== At4g32050 Neurochondrin family protein, Arabidopsis thaliana ==

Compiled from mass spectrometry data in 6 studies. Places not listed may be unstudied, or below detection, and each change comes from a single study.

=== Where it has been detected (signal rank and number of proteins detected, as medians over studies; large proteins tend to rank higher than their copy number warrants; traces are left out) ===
seed	rank 3300 of 7800 (1 study)
seedling	rank 3900 of 6100 (1 study)
root	rank 4500 of 7300 (2 studies, 4500 to 4600)
whole plant	rank 4800 of 7700 (2 studies, 2800 to 6800)

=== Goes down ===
nitrogen starvation vs control with nitrogen, in Arabidopsis thaliana Col-0 plants: 1.7x (n=4)
nitrogen starvation vs control with nitrogen, in atg5 knockout, in Arabidopsis thaliana plants: 1.6x (n=4)